Soluble proteins of bovine lens outer cortex fiber cells (outer region 2) [1-236 of 710]

Fiber cells from bovine lens cortex were cut out by laser capture microdissection. The outer cortex was divided into two zones, set using a dye penetration experiment that marks an extracellular diffusion barrier between fibers, and an inner cortical zone was taken separately. This page covers the soluble protein fraction of the second outer zone.

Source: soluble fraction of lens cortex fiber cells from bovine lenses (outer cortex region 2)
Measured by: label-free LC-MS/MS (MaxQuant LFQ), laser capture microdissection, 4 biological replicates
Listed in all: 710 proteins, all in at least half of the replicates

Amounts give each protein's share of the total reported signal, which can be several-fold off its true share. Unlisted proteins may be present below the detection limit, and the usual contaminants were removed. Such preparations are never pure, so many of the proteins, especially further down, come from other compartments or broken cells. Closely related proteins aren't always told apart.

| rank | gene | accession | protein name | amount (%) |
| --- | --- | --- | --- | --- |
| 1 | CRYAA | P02470 | Alpha-crystallin A chain | 19 |
| 2 | CRYBB2 | P02522 | Beta-crystallin B2 | 17 |
| 3 | CRYAB | P02510 | Alpha-crystallin B chain | 12 |
| 4 | CRYBA1 | P11843 | Beta-crystallin A3 | 8.5 |
| 5 | CRYGS | P06504 | Gamma-crystallin S | 5.6 |
| 6 | CRYBB3 | P19141 | Beta-crystallin B3 | 4.8 |
| 7 | CRYBA4 | P11842 | Beta-crystallin A4 | 3.9 |
| 8 | CRYBA2 | P26444 | Beta-crystallin A2 | 3.7 |
| 9 | CRYBB1 | P07318 | Beta-crystallin B1 | 3.2 |
| 10 | VIM | P48616 | Vimentin | 2.9 |
| 11 | CA3 | Q3SZX4 | Carbonic anhydrase 3 | 2.4 |
| 12 | FABP5 | P55052 | Fatty acid-binding protein 5 | 1.6 |
| 13 | ACTG1 | P63258 | Actin, cytoplasmic 2 | 1.2 |
| 14 | BFSP2 | Q28177 | Phakinin | 1.1 |
| 15 | CRYZ | O97764 | Zeta-crystallin | 1 |
| 16 | BFSP1 | Q06002 | Filensin | 1 |
| 17 | ALDH1A1 | P48644 | Aldehyde dehydrogenase 1A1 | 0.8 |
| 18 | GSTM1 | Q9N0V4 | Glutathione S-transferase Mu 1 | 0.73 |
| 19 | ENO1 | Q9XSJ4 | Alpha-enolase | 0.61 |
| 20 | SPTAN1 | A0A3Q1LNC8 | Spectrin alpha, non-erythrocytic 1 | 0.47 |
| 21 | SPTBN1 | F1MYC9 | Spectrin beta chain | 0.37 |
| 22 | HSPB1 | Q3T149 | Heat shock protein beta-1 | 0.37 |
| 23 | GAPDH | P10096 | Glyceraldehyde-3-phosphate dehydrogenase | 0.36 |
| 24 | GRIFIN | E1BEM8 | Galectin | 0.35 |
| 25 | SNCG | Q9NZ50 | Gamma-synuclein | 0.26 |
| 26 | PEBP1 | P13696 | Phosphatidylethanolamine-binding protein 1 | 0.24 |
| 27 | TPI1 | Q5E956 | Triosephosphate isomerase | 0.22 |
| 28 | LGSN | F1MZE0 | Lengsin, lens protein with glutamine synthetase domain | 0.17 |
| 29 | BASP1 | P80724 | Brain acid soluble protein 1 | 0.17 |
| 30 | LAP3 | P00727 | Cytosol aminopeptidase | 0.17 |
| 31 | S100A4 | P35466 | Protein S100-A4 | 0.17 |
| 32 | PLEC | A0A3Q1MRS3 | Plectin | 0.17 |
| 33 | TUBB4B | Q3MHM5 | Tubulin beta-4B chain | 0.15 |
| 34 | GSTP1 | P28801 | Glutathione S-transferase P | 0.13 |
| 35 | CRYGC | Q28088 | Gamma-crystallin C | 0.12 |
| 36 | PGK1 | Q3T0P6 | Phosphoglycerate kinase 1 | 0.12 |
| 37 | ANXA2 | P04272 | Annexin A2 | 0.12 |
| 38 | TUBA4A | P81948 | Tubulin alpha-4A chain | 0.11 |
| 39 | PPIA | P62935 | Peptidyl-prolyl cis-trans isomerase A | 0.11 |
| 40 | UCHL1 | P23356 | Ubiquitin carboxyl-terminal hydrolase isozyme L1 | 0.11 |
| 41 | FLNA | F1N169 | Filamin A | 0.1 |
| 42 | CA2 | P00921 | Carbonic anhydrase 2 | 0.086 |
| 43 | HSPA8 | P19120 | Heat shock cognate 71 kDa protein | 0.086 |
| 44 | NAP1L4 | F1N7X3 | Nucleosome assembly protein 1-like 4 | 0.085 |
| 45 | AKR1B1 | P16116 | Aldo-keto reductase family 1 member B1 | 0.082 |
| 46 | YWHAE | P62261 | 14-3-3 protein epsilon | 0.079 |
| 47 | ACTC1/ACTA2/ACTG2/… | Q3ZC07 | Actin, alpha cardiac muscle 1 | 0.076 |
| 48 | EZR | P31976 | Ezrin | 0.07 |
| 49 | CRYGD | P08209 | Gamma-crystallin D | 0.065 |
| 50 | CRYGB/CRYGA | P02526 | Gamma-crystallin B | 0.064 |
| 51 | PRDX6 | O77834 | Peroxiredoxin-6 | 0.064 |
| 52 | GDI2 | P50397 | Rab GDP dissociation inhibitor beta | 0.062 |
| 53 | MTPN | Q3T0F7 | Myotrophin | 0.06 |
| 54 | PEA15 | Q0VCY8 | 15 kDa phosphoprotein enriched in astrocytes | 0.059 |
| 55 | GPI | Q3ZBD7 | Glucose-6-phosphate isomerase | 0.055 |
| 56 | AHNAK | A0A3Q1NE82 | AHNAK nucleoprotein | 0.053 |
| 57 | SRI | F6QQY9 | Sorcin | 0.049 |
| 58 | PFN1 | P02584 | Profilin-1 | 0.048 |
| 59 | COTL1 | Q2HJ57 | Coactosin-like protein | 0.048 |
| 60 | DSTN | Q5E9D5 | Destrin | 0.047 |
| 61 | CARHSP1 | Q2NKU4 | Calcium regulated heat stable protein 1, 24kDa | 0.046 |
| 62 | PREP | Q9XTA2 | Prolyl endopeptidase | 0.044 |
| 63 | ANXA3 | Q3SWX7 | Annexin A3 | 0.043 |
| 64 | PARK7 | Q5E946 | Parkinson disease protein 7 homolog | 0.041 |
| 65 | ALDOA | A0A3Q1LMG1 | Fructose-bisphosphate aldolase | 0.041 |
| 66 | ANXA8 | Q95L54 | Annexin A8 | 0.04 |
| 67 | PKM | A5D984 | Pyruvate kinase | 0.039 |
| 68 | TPT1 | Q5E984 | Translationally-controlled tumor protein | 0.038 |
| 69 | EEF1A1 | P68103 | Elongation factor 1-alpha 1 | 0.038 |
| 70 | HSP90AA1 | Q76LV2 | Heat shock protein HSP 90-alpha | 0.036 |
| 71 | NEXN | E1BDF0 | Nexilin F-actin binding protein | 0.035 |
| 72 | MIF | P80177 | Macrophage migration inhibitory factor | 0.035 |
| 73 | ANXA1 | P46193 | Annexin A1 | 0.033 |
| 74 | NRCAM | A0A3Q1MBI4 | Neuronal cell adhesion molecule | 0.033 |
| 75 | CFL1 | Q5E9F7 | Cofilin-1 | 0.032 |
| 76 | GSTM4 | A1A4L7 | Glutathione transferase | 0.032 |
| 77 | EEF2 | Q3SYU2 | Elongation factor 2 | 0.031 |
| 78 | ADH5 | Q3ZC42 | Alcohol dehydrogenase class-3 | 0.03 |
| 79 | YWHAH | P68509 | 14-3-3 protein eta | 0.03 |
| 80 | LGALS3 | A6QLZ0 | Galectin | 0.029 |
| 81 | ANK2 | F1MQL2 | Ankyrin 2 | 0.028 |
| 82 | PGAM1 | Q3SZ62 | Phosphoglycerate mutase 1 | 0.028 |
| 83 | VCP | Q3ZBT1 | Transitional endoplasmic reticulum ATPase | 0.028 |
| 84 | TUBB5 | Q2KJD0 | Tubulin beta-5 chain | 0.028 |
| 85 | CRYGN | E1BDQ1 | Crystallin gamma N | 0.027 |
| 86 | KPNB1 | E1BFV0 | Karyopherin subunit beta 1 | 0.026 |
| 87 | TUBB2B | Q6B856 | Tubulin beta-2B chain | 0.024 |
| 88 | DYNLL2/DYNLL1 | Q3MHR3 | Dynein light chain 2, cytoplasmic | 0.022 |
| 89 | CALM | P62157 | Calmodulin | 0.022 |
| 90 | FKBP1A | P18203 | Peptidyl-prolyl cis-trans isomerase FKBP1A | 0.021 |
| 91 | IPO5 | A0A3Q1LV36 | Importin 5 | 0.021 |
| 92 | EPB41 | Q9N179 | Protein 4.1 | 0.021 |
| 93 | RAN | Q3T054 | GTP-binding nuclear protein Ran | 0.02 |
| 94 | ST13 | A0A3Q1MQM3 | ST13 Hsp70 interacting protein | 0.02 |
| 95 | DDAH1 | P56965 | N(G),N(G)-dimethylarginine dimethylaminohydrolase 1 | 0.019 |
| 96 | GPD1 | Q5EA88 | Glycerol-3-phosphate dehydrogenase [NAD(+)], cytoplasmic | 0.018 |
| 97 | DBI | P07107 | Acyl-CoA-binding protein | 0.018 |
| 98 | FAM107B | Q2KI00 | Protein FAM107B | 0.017 |
| 99 | RPS27A/UBA52/UBB/… | P62992 | Ubiquitin-ribosomal protein eS31 fusion protein | 0.017 |
| 100 | PCMT1 | P15246 | Protein-L-isoaspartate(D-aspartate) O-methyltransferase | 0.017 |
| 101 | EIF4A2 | Q3SZ65 | Eukaryotic initiation factor 4A-II | 0.016 |
| 102 | HINT1 | P62958 | Adenosine 5'-monophosphoramidase HINT1 | 0.016 |
| 103 | GCLC | A0A3Q1MN33 | Glutamate--cysteine ligase | 0.016 |
| 104 | PGM5 | A6QNJ7 | PGM5 protein | 0.016 |
| 105 | PALM2 | A0A3Q1MY58 | Paralemmin 2 | 0.015 |
| 106 | GSS | Q5EAC2 | Glutathione synthetase | 0.015 |
| 107 | PRDX2 | Q9BGI3 | Peroxiredoxin-2 | 0.015 |
| 108 | NDRG1 | Q3SYX0 | Protein NDRG1 | 0.015 |
| 109 | EML2 | A0A3Q1LJU5 | EMAP like 2 | 0.015 |
| 110 | YWHAG | P68252 | 14-3-3 protein gamma | 0.015 |
| 111 | YWHAZ | P63103 | 14-3-3 protein zeta/delta | 0.015 |
| 112 | ESD | Q08E20 | S-formylglutathione hydrolase | 0.014 |
| 113 | GSN | Q3SX14 | Gelsolin | 0.013 |
| 114 | S100A10 | P60902 | Protein S100-A10 | 0.012 |
| 115 | FLNC | A0A3Q1LV98 | Filamin C | 0.012 |
| 116 | MAP4 | A0A3Q1LJL4 | Microtubule-associated protein | 0.012 |
| 117 | PRDX1 | Q5E947 | Peroxiredoxin-1 | 0.012 |
| 118 | RNH1 | Q3SZN8 | Ribonuclease inhibitor | 0.012 |
| 119 | CAPS | Q0VCC0 | Calcyphosin | 0.011 |
| 120 | TMSB4 | P62326 | Thymosin beta-4 | 0.011 |
| 121 | GDI1 | P21856 | Rab GDP dissociation inhibitor alpha | 0.011 |
| 122 | LOC786628 | A0A3Q1MRU5 | ATP binding cassette subfamily A member 16 | 0.011 |
| 123 | TKT | Q6B855 | Transketolase | 0.011 |
| 124 | PYGL | Q0VCM4 | Glycogen phosphorylase, liver form | 0.011 |
| 125 | CLTC | P49951 | Clathrin heavy chain 1 | 0.011 |
| 126 | NUTF2 | Q32KP9 | Nuclear transport factor 2 | 0.01 |
| 127 | NDUFA13 | Q95KV7 | NADH dehydrogenase [ubiquinone] 1 alpha subcomplex subunit 13 | 0.01 |
| 128 | RIDA | Q3T114 | 2-iminobutanoate/2-iminopropanoate deaminase | 0.01 |
| 129 | AHCY | Q3MHL4 | Adenosylhomocysteinase | 0.0099 |
| 130 | A0A3Q1MJH6 | A0A3Q1MJH6 | ANK_REP_REGION domain-containing protein | 0.0097 |
| 131 | DNAH14 | F1MZU0 | Uncharacterized protein | 0.0094 |
| 132 | FN3KRP | Q0P592 | Protein-ribulosamine 3-kinase | 0.009 |
| 133 | DBNL | A6H7G2 | Drebrin-like protein | 0.009 |
| 134 | AKR1A1 | Q3ZCJ2 | Aldo-keto reductase family 1 member A1 | 0.009 |
| 135 | TXN | O97680 | Thioredoxin | 0.0085 |
| 136 | DPYSL2 | O02675 | Dihydropyrimidinase-related protein 2 | 0.0085 |
| 137 | RDX | Q32LP2 | Radixin | 0.0082 |
| 138 | LMCD1 | Q17QE2 | LIM and cysteine-rich domains protein 1 | 0.0082 |
| 139 | MIP | P06624 | Lens fiber major intrinsic protein | 0.0079 |
| 140 | SOD1 | P00442 | Superoxide dismutase [Cu-Zn] | 0.0077 |
| 141 | TBCA | P48427 | Tubulin-specific chaperone A | 0.0077 |
| 142 | PSMC4 | Q3T030 | 26S proteasome regulatory subunit 6B | 0.0077 |
| 143 | PRX | E1BM58 | Periaxin | 0.0077 |
| 144 | SCRN1 | P83939 | Secernin-1 | 0.0074 |
| 145 | CAPG | Q865V6 | Macrophage-capping protein | 0.0072 |
| 146 | HSP90AB1 | Q76LV1 | Heat shock protein HSP 90-beta | 0.0072 |
| 147 | PFKL | A1A4J1 | ATP-dependent 6-phosphofructokinase, liver type | 0.0071 |
| 148 | STIP1 | Q3ZBZ8 | Stress-induced-phosphoprotein 1 | 0.007 |
| 149 | FHL1 | A0A3Q1LZP8 | Four and a half LIM domains 1 | 0.0068 |
| 150 | LDHB | Q5E9B1 | L-lactate dehydrogenase B chain | 0.0068 |
| 151 | ALDOC | A0A3S5ZPB0 | Fructose-bisphosphate aldolase | 0.0068 |
| 152 | CCT2 | Q3ZBH0 | T-complex protein 1 subunit beta | 0.0068 |
| 153 | CLIC5 | P35526 | Chloride intracellular channel protein 5 | 0.0066 |
| 154 | NPEPPS | E1BP91 | Aminopeptidase | 0.0062 |
| 155 | ME1 | F1N3V0 | Malic enzyme | 0.0062 |
| 156 | EPB41L2 | A0A3Q1LWK1 | Erythrocyte membrane protein band 4.1 like 2 | 0.0062 |
| 157 | FAM114A1 | A0A3Q1NHI6 | Protein FAM114A2 | 0.0061 |
| 158 | CLIC1 | Q5E9B7 | Chloride intracellular channel protein 1 | 0.0059 |
| 159 | CCDC6 | F1N091 | Coiled-coil domain containing 6 | 0.0057 |
| 160 | GLO1 | A4FUZ1 | Lactoylglutathione lyase | 0.0057 |
| 161 | TUBB4A | Q3ZBU7 | Tubulin beta-4A chain | 0.0056 |
| 162 | EIF5A | Q6EWQ7 | Eukaryotic translation initiation factor 5A-1 | 0.0056 |
| 163 | PALM | F1N3Q4 | Paralemmin | 0.0055 |
| 164 | ARHGDIA | P19803 | Rho GDP-dissociation inhibitor 1 | 0.0055 |
| 165 | NME1-2 | P52175 | Nucleoside diphosphate kinase A 2 | 0.0055 |
| 166 | ADIRF | A0A3Q1LUU1 | Adipogenesis regulatory factor | 0.0053 |
| 167 | PDCD6IP | E1BKM4 | Programmed cell death 6 interacting protein | 0.0053 |
| 168 | ABLIM1 | F1MI97 | Actin binding LIM protein 1 | 0.0053 |
| 169 | EEF1G | Q3SZV3 | Elongation factor 1-gamma | 0.0052 |
| 170 | TDRD7 | A6QLE1 | Tudor domain-containing protein 7 | 0.0051 |
| 171 | KPNA3 | A0A3Q1MUS6 | Importin subunit alpha | 0.005 |
| 172 | HSPA1A/HSPA1B | Q27975 | Heat shock 70 kDa protein 1A | 0.0049 |
| 173 | RCAN2 | Q3ZC15 | Calcipressin-2 | 0.0049 |
| 174 | PCBD1 | Q3ZBD3 | Pterin-4-alpha-carbinolamine dehydratase | 0.0047 |
| 175 | CAP2 | F1N715 | Adenylyl cyclase-associated protein | 0.0047 |
| 176 | PNP | P55859 | Purine nucleoside phosphorylase | 0.0044 |
| 177 | ATOX1 | Q3T0E0 | Copper transport protein ATOX1 | 0.0044 |
| 178 | EPB41L1 | F1N611 | Erythrocyte membrane protein band 4.1 like 1 | 0.0044 |
| 179 | ACTN4 | A5D7D1 | Alpha-actinin-4 | 0.0044 |
| 180 | GALM | Q5EA79 | Galactose mutarotase | 0.0043 |
| 181 | NAPA | P81125 | Alpha-soluble NSF attachment protein | 0.0043 |
| 182 | CAP1 | A6QLB7 | Adenylyl cyclase-associated protein | 0.0043 |
| 183 | CRYM | Q2KHX6 | Ketimine reductase mu-crystallin | 0.0042 |
| 184 | UBA1 | A3KMV5 | Ubiquitin-like modifier-activating enzyme 1 | 0.0042 |
| 185 | CFL2 | Q148F1 | Cofilin-2 | 0.004 |
| 186 | TBCB | Q5E951 | Tubulin-folding cofactor B | 0.004 |
| 187 | YWHAQ | Q3SZI4 | 14-3-3 protein theta | 0.0039 |
| 188 | MAPK3 | E1B8P9 | Mitogen-activated protein kinase | 0.0039 |
| 189 | XPNPEP1 | Q1JPJ2 | Xaa-Pro aminopeptidase 1 | 0.0038 |
| 190 | CSRP1 | Q3MHY1 | Cysteine and glycine-rich protein 1 | 0.0038 |
| 191 | GSTM3 | A0A3Q1LSN6 | Glutathione S-transferase | 0.0038 |
| 192 | NCAM1 | P31836 | Neural cell adhesion molecule 1 | 0.0037 |
| 193 | ARL3 | Q2TBW6 | ADP-ribosylation factor-like protein 3 | 0.0037 |
| 194 | MAPRE1 | Q3ZBD9 | Microtubule-associated protein RP/EB family member 1 | 0.0037 |
| 195 | WDR1 | Q2KJH4 | WD repeat-containing protein 1 | 0.0036 |
| 196 | ANXA6 | P79134 | Annexin A6 | 0.0035 |
| 197 | PSMB2 | Q5E9K0 | Proteasome subunit beta type-2 | 0.0035 |
| 198 | TCP1 | Q32L40 | T-complex protein 1 subunit alpha | 0.0035 |
| 199 | PDCD5 | Q2HJH9 | Programmed cell death protein 5 | 0.0032 |
| 200 | GPX4 | Q9N2J2 | Phospholipid hydroperoxide glutathione peroxidase | 0.0032 |
| 201 | ANXA5 | P81287 | Annexin A5 | 0.0031 |
| 202 | PPL | F1N2K8 | Periplakin | 0.0031 |
| 203 | EEF1D | A5D989 | Elongation factor 1-delta | 0.0031 |
| 204 | PCBP1 | Q5E9A3 | Poly(rC)-binding protein 1 | 0.0031 |
| 205 | ATG3 | Q0VCL3 | Ubiquitin-like-conjugating enzyme ATG3 | 0.0031 |
| 206 | UBE2L3 | Q3MHP1 | Ubiquitin-conjugating enzyme E2 L3 | 0.0031 |
| 207 | RACK1 | P63243 | Small ribosomal subunit protein RACK1 | 0.003 |
| 208 | BPGM | Q3T014 | Bisphosphoglycerate mutase | 0.003 |
| 209 | GLRX3 | Q58DA7 | Glutaredoxin-3 | 0.003 |
| 210 | YWHAB | P68250 | 14-3-3 protein beta/alpha | 0.003 |
| 211 | CCT8 | Q3ZCI9 | T-complex protein 1 subunit theta | 0.003 |
| 212 | PAFAH1B1 | P43033 | Platelet-activating factor acetylhydrolase IB subunit beta | 0.0029 |
| 213 | ANXA4 | P13214 | Annexin A4 | 0.0029 |
| 214 | RDM1 | G3MX69 | LRRC37AB_C domain-containing protein | 0.0029 |
| 215 | NUDT16L1 | Q3MHX9 | Nudix (Nucleoside diphosphate linked moiety X)-type motif 16-like 1 | 0.0028 |
| 216 | SORBS1 | A0A3Q1MHH3 | Sorbin and SH3 domain containing 1 | 0.0028 |
| 217 | FKBP3 | P26884 | Peptidyl-prolyl cis-trans isomerase FKBP3 | 0.0028 |
| 218 | PTGR2 | Q32L99 | Prostaglandin reductase 2 | 0.0027 |
| 219 | MGARP | A6QLZ1 | Protein MGARP | 0.0027 |
| 220 | ATP5PB | P13619 | ATP synthase peripheral stalk subunit b, mitochondrial | 0.0027 |
| 221 | GOT1 | P33097 | Aspartate aminotransferase, cytoplasmic | 0.0027 |
| 222 | GCLM | Q2T9Y6 | Glutamate--cysteine ligase regulatory subunit | 0.0026 |
| 223 | GJA8 | F1MHI7 | Gap junction protein | 0.0026 |
| 224 | RHOA/RHOC | P61585 | Transforming protein RhoA | 0.0026 |
| 225 | GLOD4 | A7MBI6 | Glyoxalase domain-containing protein 4 | 0.0025 |
| 226 | ATIC | Q0VCK0 | Bifunctional purine biosynthesis protein ATIC | 0.0025 |
| 227 | CAND1 | A7MBJ5 | Cullin-associated NEDD8-dissociated protein 1 | 0.0025 |
| 228 | CCT5 | F1MWD3 | CCT-epsilon | 0.0025 |
| 229 | CCT6A | Q3MHL7 | T-complex protein 1 subunit zeta | 0.0025 |
| 230 | USP5 | F1N3P2 | Ubiquitin carboxyl-terminal hydrolase | 0.0025 |
| 231 | CORO1B | H7BWW0 | Coronin | 0.0024 |
| 232 | CAST | P20811 | Calpastatin | 0.0024 |
| 233 | CAPRIN2 | F1MCP8 | Caprin family member 2 | 0.0024 |
| 234 | TPM3 | Q5KR47 | Tropomyosin alpha-3 chain | 0.0024 |
| 235 | PPP2R1A | Q32PI5 | Serine/threonine-protein phosphatase 2A 65 kDa regulatory subunit A alpha isoform | 0.0023 |
| 236 | GNB2 | P11017 | Guanine nucleotide-binding protein G(I)/G(S)/G(T) subunit beta-2 | 0.0023 |

Alpha-, beta- and gamma-crystallins dominate, as expected for the cytoplasm of lens fibers. Glycolytic enzymes such as enolase, GAPDH and triosephosphate isomerase also appear, along with antioxidant enzymes like glutathione S-transferases, reflecting the lens's reliance on glycolysis and its defence against oxidation.